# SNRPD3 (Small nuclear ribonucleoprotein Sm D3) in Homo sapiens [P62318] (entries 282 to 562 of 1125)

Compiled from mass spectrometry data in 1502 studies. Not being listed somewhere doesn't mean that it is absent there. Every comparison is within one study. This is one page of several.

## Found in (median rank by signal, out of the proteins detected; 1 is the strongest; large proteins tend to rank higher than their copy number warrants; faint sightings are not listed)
• MOLT-4 cells — rank 560 of 5600 (2 studies, 530 to 590)
• HFF-1 cells — rank 520 of 4700 (4 studies, 180 to 760)
• iPSC-derived neurons — rank 620 of 6800 (6 studies, 120 to 3800)
• SK-N-BE(2) cells (Homo sapiens with Human alphaherpesvirus 3) — rank 570 of 5600 (1 study)
• mammary xenograft tumor (Homo sapiens with Mus musculus) — rank 680 of 8100 (1 study)
• liver endothelial cells — rank 700 of 8400 (1 study)
• MIA PaCa-2 cells — rank 540 of 5100 (13 studies, middle half 300 to 660)
• SK-MEL-28 cells — rank 640 of 7000 (2 studies, 390 to 890)
• SiHa cells — rank 290 of 1400 (1 study)
• A549-ACE2 cells (Homo sapiens with Severe acute respiratory syndrome-related coronavirus) — rank 580 of 5700 (1 study)
• colon goblet cells — rank 630 of 6800 (1 study)
• SK-N-SH cells (Homo sapiens with Japanese encephalitis virus) — rank 440 of 3200 (1 study)
• H1792 cells — rank 420 of 2900 (1 study)
• glioblastoma stem cells — rank 420 of 2900 (2 studies, 310 to 530)
• PC-3 cells — rank 630 of 6400 (9 studies, middle half 450 to 780)
• cortical neurons — rank 360 of 2200 (1 study)
• brain microvascular endothelial cells — rank 550 of 4900 (5 studies, 430 to 1200)
• MO3.13 cells — rank 350 of 2000 (3 studies, 320 to 370)
• liver sinusoidal endothelial cells — rank 660 of 6800 (1 study)
• pelvis bone marrow — rank 600 of 5500 (1 study)
• WPMY-1 cells — rank 450 of 3100 (1 study)
• bone marrow mesenchymal progenitor cells — rank 480 of 3500 (1 study)
• NUGC cells — rank 390 of 2200 (1 study)
• lung airway cells — rank 310 of 1500 (1 study)
• iPSC-derived cardiomyocytes — rank 630 of 6000 (7 studies, 190 to 1100)
• breast lobules — rank 240 of 900 (1 study)
• naive T cells — rank 600 of 5400 (1 study)
• peripheral blood leukocytes — rank 520 of 4100 (1 study)
• ovary — rank 490 of 3600 (2 studies, 220 to 760)
• duodenum — rank 320 of 1500 (1 study)
• OECM-1 cells — rank 680 of 6700 (1 study)
• CD4+ T cells — rank 600 of 5200 (4 studies, 85 to 810)
• NCI-H1650 cells — rank 480 of 3300 (1 study)
• A1847 cells — rank 550 of 4400 (1 study)
• enteroids — rank 660 of 6300 (1 study)
• kidney endothelial cells — rank 770 of 8500 (1 study)
• fibroblasts — rank 630 of 5700 (6 studies, 91 to 3100)
• RCC4 cells — rank 670 of 6300 (1 study)
• A549-ACE2 cells — rank 630 of 5700 (3 studies, 450 to 3200)
• H4 neuroglioma cells — rank 500 of 3500 (1 study)
• Huh-7 Lunet cells — rank 440 of 2700 (1 study)
• ACHN cells — rank 500 of 3400 (1 study)
• intracellular in epithelial cells (Pseudomonas aeruginosa with Homo sapiens) — rank 550 of 4200 (1 study)
• NCI-H2030 cells — rank 640 of 5600 (2 studies, 440 to 840)
• iPSC-derived skeletal muscle cells — rank 290 of 1200 (1 study)
• lung endothelial cells — rank 790 of 8500 (1 study)
• HUVEC-CS cells — rank 660 of 5900 (1 study)
• HCT116 cells — rank 610 of 5100 (34 studies, middle half 400 to 890)
• Calu-3 cells — rank 740 of 7400 (2 studies, 450 to 1000)
• naive B cells — rank 500 of 3300 (2 studies, 400 to 600)
• dental pulp stem cells — rank 570 of 4400 (1 study)
• HFFF-TERT fibroblasts (Homo sapiens with human cytomegalovirus) — rank 660 of 5800 (1 study)
• tumor pericytes — rank 650 of 5600 (1 study)
• gingival epithelial cells — rank 300 of 1100 (1 study)
• ECRF24 cells — rank 510 of 3300 (1 study)
• MCF10A cells — rank 520 of 3400 (11 studies, middle half 310 to 650)
• A549 cells — rank 700 of 6200 (29 studies, middle half 420 to 1000)
• colon organoids — rank 520 of 3300 (3 studies, 380 to 1200)
• hTERT RPE-1 cells — rank 750 of 7100 (3 studies, 220 to 3900)
• HPNE cells — rank 630 of 4900 (1 study)
• blood outgrowth endothelial cells — rank 820 of 8300 (1 study)
• intestinal organoid monolayers (Homo sapiens with microbial community) — rank 710 of 6300 (1 study)
• gastric tumor tissue — rank 350 of 1500 (1 study)
• acute myeloid leukemia cells — rank 590 of 4300 (1 study)
• LNCaP cells — rank 700 of 6000 (7 studies, 180 to 2100)
• JSQ-3 cells — rank 520 of 3300 (1 study)
• HFE cells — rank 370 of 1700 (1 study)
• alveolar type 2 epithelial cells — rank 460 of 2600 (1 study)
• skeletal muscle organoids — rank 280 of 920 (1 study)
• LN-229 cells — rank 490 of 2900 (1 study)
• THP-1 cells — rank 610 of 4400 (20 studies, middle half 280 to 740)
• OE33 cells — rank 620 of 4600 (2 studies, 600 to 630)
• WM-266-4 cells — rank 450 of 2500 (1 study)
• DKFZ-BT40 cells — rank 690 of 5600 (1 study)
• A673 cells — rank 700 of 5900 (2 studies, 490 to 910)
• AsPC-1 cells — rank 580 of 4000 (3 studies, 460 to 700)
• epidermal keratinocytes — rank 500 of 2900 (3 studies, 290 to 520)
• LPS141 cells — rank 750 of 6600 (1 study)
• N/TERT keratinocytes — rank 630 of 4700 (1 study)
• carotid artery — rank 430 of 2200 (1 study)
• neural stem cell spheroids — rank 480 of 2600 (1 study)
• limbal epithelial stem cells — rank 600 of 4100 (1 study)
• PL45 cells — rank 460 of 2500 (1 study)
• testicular peritubular cells — rank 470 of 2600 (2 studies)
• HMC3 cells — rank 840 of 8100 (2 studies, 320 to 1400)
• HUVEC — rank 730 of 6000 (7 studies, 46 to 1200)
• H1944 cells — rank 480 of 2700 (1 study)
• DLD-1 cells — rank 580 of 3800 (9 studies, middle half 410 to 650)
• trophoblast stem cells — rank 680 of 5200 (2 studies, 420 to 940)
• OCI-AML2 cells — rank 680 of 5200 (2 studies, 350 to 1000)
• hepatocyte-like cells — rank 540 of 3300 (1 study)
• HepAD38 cells — rank 630 of 4400 (1 study)
• MDA-MB-231 cells — rank 610 of 4100 (38 studies, middle half 440 to 1100)
• LS174T cells — rank 660 of 4700 (2 studies, 480 to 830)
• bone marrow leukemic blasts — rank 440 of 2200 (1 study)
• meninges — rank 530 of 3100 (1 study)
• THP-1 macrophages — rank 600 of 4000 (10 studies, middle half 520 to 700)
• head and neck squamous cell carcinoma tumor — rank 920 of 9200 (1 study)
• HFF-1 cells (Homo sapiens with Human betaherpesvirus 5) — rank 680 of 5100 (1 study)
• intervertebral disc (Homo sapiens with Mycobacterium tuberculosis) — rank 360 of 1400 (1 study)
• germinal vesicle oocytes — rank 740 of 6000 (1 study)
• DKFZ-BT66 cells — rank 730 of 5700 (1 study)
• SK-OV-3 cells — rank 560 of 3400 (6 studies, 170 to 760)
• RKO cells — rank 700 of 5200 (9 studies, middle half 420 to 1400)
• RPTEC/TERT1 cells — rank 560 of 3300 (2 studies, 440 to 680)
• gingival fibroblasts (Homo sapiens with Human alphaherpesvirus 1) — rank 700 of 5200 (1 study)
• jejunal enterocytes — rank 760 of 6200 (1 study)
• Caco-2 cells — rank 650 of 4500 (7 studies, 220 to 2500)
• NLF cells — rank 580 of 3600 (1 study)
• pluripotent stem cell-derived neurons — rank 620 of 4100 (1 study)
• cardiac fibroblasts — rank 550 of 3200 (2 studies, 500 to 610)
• iPSC-derived podocytes — rank 580 of 3400 (1 study)
• oral squamous cell carcinoma — rank 670 of 4600 (1 study)
• iPSC-derived astrocytes — rank 830 of 6800 (4 studies, 58 to 1200)
• PANC-1 and stellate cell co-culture — rank 470 of 2200 (1 study)
• KBM-7 cells — rank 880 of 7500 (1 study)
• Caki-1 cells — rank 480 of 2200 (3 studies, 390 to 920)
• keratinocytes — rank 650 of 4100 (6 studies, 360 to 1000)
• OMM2.3 cells — rank 590 of 3300 (1 study)
• UMRC-2 cells — rank 500 of 2400 (1 study)
• TT cells — rank 920 of 8100 (1 study)
• brain — rank 700 of 4700 (5 studies, 98 to 1600)
• PLB-985 cells — rank 790 of 5900 (1 study)
• HD-MB03 cells — rank 680 of 4300 (2 studies, 600 to 770)
• CD8+ T cells — rank 510 of 2400 (4 studies, 65 to 680)
• high-grade glioma — rank 610 of 3500 (2 studies, 250 to 980)
• endometrium — rank 660 of 4000 (1 study)
• N/TERT-1 keratinocytes — rank 880 of 6900 (1 study)
• Huh1 cells — rank 810 of 5900 (2 studies, 170 to 1400)
• SeAx cells — rank 620 of 3500 (1 study)
• pancreatic duct-like organoids — rank 760 of 5200 (2 studies, 590 to 930)
• tonsil — rank 630 of 3600 (2 studies, 550 to 720)
• lymph node — rank 480 of 2000 (1 study)
• KG-1a cells — rank 820 of 6000 (1 study)
• CHLA-266 cells — rank 560 of 2700 (1 study)
• small airway — rank 550 of 2600 (1 study)
• Ewing sarcoma xenograft tumors (Homo sapiens with Mus musculus) — rank 800 of 5600 (1 study)
• iPSC-derived astrocytes (Homo sapiens with JC polyomavirus) — rank 940 of 7600 (1 study)
• blood neutrophils — rank 670 of 3800 (9 studies, middle half 340 to 710)
• H9 embryonic stem cells — rank 730 of 4600 (1 study)
• JeKo-1 cells — rank 810 of 5500 (1 study)
• kidney tubules — rank 770 of 5000 (1 study)
• OCI-AML5 cells — rank 840 of 5900 (1 study)
• OSU-CLL cells — rank 320 of 840 (1 study)
• colon — rank 720 of 4300 (9 studies, middle half 700 to 790)
• RH36 cells — rank 720 of 4300 (1 study)
• THP-1 cells (Homo sapiens with Semliki Forest virus) — rank 770 of 4900 (1 study)
• craniopharyngioma — rank 660 of 3600 (1 study)
• tumor-associated macrophages — rank 750 of 4700 (2 studies, 300 to 1200)
• OMM2.5 cells — rank 640 of 3400 (1 study)
• skin fibroblasts — rank 740 of 4400 (7 studies, 210 to 1500)
• LUHMES cells — rank 770 of 4700 (2 studies, 230 to 1300)
• ML-2 cells — rank 850 of 5800 (1 study)
• iPSC-derived microglia — rank 780 of 4800 (4 studies, 410 to 970)
• A549 cells (Homo sapiens with Influenza A virus) — rank 950 of 7100 (4 studies, 250 to 1000)
• OE19 cells — rank 640 of 3200 (1 study)
• CD3+ T cells — rank 630 of 3100 (1 study)
• HSMM-C3 cells — rank 730 of 4100 (1 study)
• menstrual blood-derived mesenchymal stem cells — rank 400 of 1300 (1 study)
• peripheral blood mononuclear cells — rank 900 of 6300 (3 studies, 600 to 2800)
• EBC-1 cells — rank 800 of 5000 (2 studies, 380 to 1200)
• 2102Ep cells — rank 640 of 3200 (1 study)
• LM3 cells — rank 820 of 5300 (1 study)
• colorectal tumor — rank 720 of 4000 (5 studies, 310 to 1300)
• conventional CD4+ T cells — rank 620 of 3000 (1 study)
• aortic endothelial cells — rank 890 of 6100 (2 studies, 630 to 1200)
• bladder cancer cell lines — rank 800 of 4900 (1 study)
• naive pluripotent stem cells — rank 750 of 4300 (1 study)
• epidermis of skin equivalent — rank 700 of 3700 (1 study)
• NB4 cells — rank 820 of 4900 (2 studies, 790 to 840)
• bronchial epithelial cells — rank 710 of 3700 (3 studies, 680 to 1100)
• esophagus — rank 680 of 3400 (5 studies, 360 to 1800)
• intervertebral disc — rank 430 of 1400 (1 study)
• Caki-2 cells — rank 530 of 2100 (2 studies, 520 to 550)
• iPSC-derived cortical neurons — rank 870 of 5500 (2 studies, 260 to 1500)
• U251 cells — rank 870 of 5400 (3 studies, 500 to 930)
• pancreatic stellate cells — rank 610 of 2600 (2 studies, 450 to 770)
• KG-1 cells — rank 920 of 6000 (1 study)
• HEK293T cells (Homo sapiens with Human immunodeficiency virus 1) — rank 340 of 800 (1 study)
• MRC-5 cells (Homo sapiens with Simian adenovirus Y25 with Severe acute respiratory syndrome coronavirus 2) — rank 920 of 5900 (1 study)
• neutrophils — rank 660 of 3000 (4 studies, 380 to 1100)
• regulatory T cells — rank 660 of 3100 (1 study)
• trophectoderm stem cells — rank 660 of 3000 (1 study)
• cerebellar cortex — rank 400 of 1100 (2 studies, 81 to 730)
• SKOV3-IP1 cells — rank 950 of 6300 (1 study)
• olfactory mucosa — rank 700 of 3300 (1 study)
• esophageal epithelium — rank 600 of 2500 (1 study)
• SK-BR-3 cells — rank 900 of 5600 (3 studies, 440 to 1900)
• ileum — rank 720 of 3500 (1 study)
• low-grade serous ovarian carcinoma cell lines — rank 890 of 5500 (1 study)
• RS4;11 cells — rank 920 of 5800 (1 study)
• NCI-H838 cells — rank 680 of 3100 (1 study)
• Purkinje cells — rank 710 of 3400 (1 study)
• RPE1 cells — rank 680 of 3000 (5 studies, 380 to 750)
• skull bone marrow — rank 810 of 4300 (1 study)
• mesenchymal stem cells — rank 860 of 4800 (4 studies, 300 to 2900)
• SF188 cells — rank 650 of 2800 (1 study)
• Panc 10.05 cells — rank 920 of 5500 (1 study)
• A549 cells (Homo sapiens with Simian adenovirus Y25 with Severe acute respiratory syndrome coronavirus 2) — rank 1000 of 6400 (1 study)
• primary hepatocytes — rank 880 of 4900 (3 studies, 850 to 1100)
• RPMI-8226 cells — rank 880 of 4900 (3 studies, 260 to 1900)
• PC-3 and PC-3M cells — rank 650 of 2600 (1 study)
• 2-cell embryo — rank 990 of 6100 (1 study)
• induced regulatory T cells — rank 750 of 3500 (1 study)
• C-28/I2 cells — rank 790 of 3800 (1 study)
• HPAC cells — rank 630 of 2400 (3 studies, 610 to 770)
• granulosa cells — rank 810 of 4000 (4 studies, 290 to 1100)
• intracranial artery — rank 260 of 420 (1 study)
• SIG-M5 cells — rank 980 of 5800 (1 study)
• coronary artery endothelial cells — rank 810 of 3900 (4 studies, 310 to 3300)
• hepatic stellate cells — rank 1000 of 6400 (1 study)
• ReN-derived astrocytes — rank 620 of 2300 (1 study)
• Kasumi-1 cells — rank 870 of 4500 (3 studies, 230 to 1000)
• BT-20 cells — rank 1000 of 6000 (2 studies, 110 to 1900)
• prostate tumor xenograft — rank 500 of 1500 (1 study)
• Ewing sarcoma cells — rank 1100 of 7300 (1 study)
• MUTZ-3 cells — rank 840 of 4200 (1 study)
• HFF-1 cells (Homo sapiens with Monkeypox virus) — rank 720 of 3000 (1 study)
• honeycomb cyst airway — rank 780 of 3500 (1 study)
• MDA-MB-468 cells — rank 980 of 5600 (5 studies, 560 to 1800)
• NCI-H1568 cells — rank 1100 of 7200 (1 study)
• SK-MEL-2 cells — rank 1100 of 6600 (1 study)
• myocardium — rank 700 of 2800 (1 study)
• KGN cells — rank 840 of 4100 (3 studies, 620 to 870)
• monocytes (Homo sapiens with Zika virus) — rank 710 of 2800 (1 study)
• activated CD4+ T cells — rank 790 of 3400 (1 study)
• circulating osteoprogenitor cells — rank 720 of 2900 (1 study)
• dermal lymphatic endothelial cells — rank 920 of 4600 (1 study)
• thyroid — rank 590 of 1900 (1 study)
• UT-7 cells — rank 1000 of 5900 (1 study)
• lung tumor — rank 870 of 4100 (4 studies, 840 to 1300)
• EOL-1 cells — rank 1000 of 5900 (1 study)
• U2OS cells — rank 940 of 4800 (20 studies, middle half 260 to 1200)
• pancreatic tumor — rank 1200 of 7600 (3 studies, 610 to 1800)
• colorectal cancer organoids — rank 930 of 4600 (4 studies, 72 to 1500)
• HGEK-16 gingival keratinocytes (Homo sapiens with Aggregatibacter aphrophilus with Aggregatibacter actinomycetemcomitans) — rank 790 of 3300 (1 study)
• iPS cells — rank 850 of 3800 (4 studies, 81 to 1100)
• WM239A cells — rank 1200 of 7200 (1 study)
• PL-21 cells — rank 1000 of 5700 (1 study)
• endothelial cells — rank 710 of 2700 (2 studies, 88 to 1300)
• glomerulus — rank 560 of 1700 (4 studies, 360 to 1200)
• HPAF-II cells — rank 850 of 3800 (2 studies, 760 to 950)
• epithelium overlying fibroblastic foci — rank 700 of 2500 (1 study)
• GAMG cells — rank 1200 of 7000 (2 studies, 810 to 1500)
• substantia nigra — rank 960 of 4800 (3 studies, 730 to 1700)
• dermis — rank 660 of 2300 (3 studies, 490 to 910)
• HGEK-16 gingival keratinocytes — rank 770 of 3100 (1 study)
• ME-1 cells — rank 1100 of 5800 (1 study)
• Capan-2 cells — rank 680 of 2400 (3 studies, 620 to 960)
• adipose tissue mast cells — rank 760 of 3000 (1 study)
• Hs 766T cells — rank 690 of 2400 (2 studies, 610 to 760)
• SCC61 cells — rank 810 of 3300 (1 study)
• BT40 cells — rank 960 of 4600 (1 study)
• thoracic aorta — rank 1200 of 6800 (1 study)
• liver spheroids — rank 1100 of 5900 (1 study)
• bronchial epithelial cells (Homo sapiens with Severe acute respiratory syndrome-related coronavirus) — rank 1000 of 5400 (1 study)
• skin — rank 700 of 2400 (12 studies, middle half 330 to 1100)
• heart left ventricle — rank 1100 of 5500 (3 studies, 1000 to 3800)
• stem cell-derived cardiomyocyte aggregates — rank 900 of 4000 (1 study)
• sputum — rank 620 of 1800 (3 studies, 380 to 1000)
• meibomian gland carcinoma cells — rank 880 of 3800 (1 study)
• RMG-1 cells — rank 730 of 2500 (1 study)
• 293T cells — rank 1100 of 5400 (2 studies, 390 to 1700)
• H1975 cells — rank 800 of 3000 (1 study)
• bone marrow mesenchymal stromal cells — rank 1000 of 4800 (2 studies, 240 to 1800)
• HEK293T cells (Homo sapiens with Human immunodeficiency virus 2) — rank 420 of 820 (1 study)
• lung — rank 850 of 3400 (9 studies, middle half 740 to 940)
• exocrine pancreas parenchyma — rank 730 of 2500 (1 study)
• luminal progenitor cells — rank 1100 of 5800 (1 study)
• skin-derived mast cells — rank 940 of 4100 (1 study)
• gastric tumor stroma — rank 580 of 1500 (1 study)
• HFFF-TERT fibroblasts — rank 1200 of 6900 (2 studies, 870 to 1600)
• HBLAK cells — rank 730 of 2400 (1 study)
• THP-1 cells (Homo sapiens with Mycobacterium marinum) — rank 820 of 3100 (1 study)
• HFFF-TERT fibroblasts (Homo sapiens with Vaccinia virus) — rank 1200 of 6900 (2 studies, 860 to 1600)
• SUIT-2.028 cells — rank 620 of 1700 (1 study)
• bronchoalveolar lavage fluid — rank 840 of 3200 (2 studies, 720 to 960)
• UM-UC-3 cells — rank 960 of 4100 (2 studies, 380 to 1500)
• cerebellum — rank 920 of 3700 (5 studies, 600 to 2100)
• heart — rank 890 of 3500 (4 studies, 560 to 1100)
• ascending colon — rank 720 of 2300 (1 study)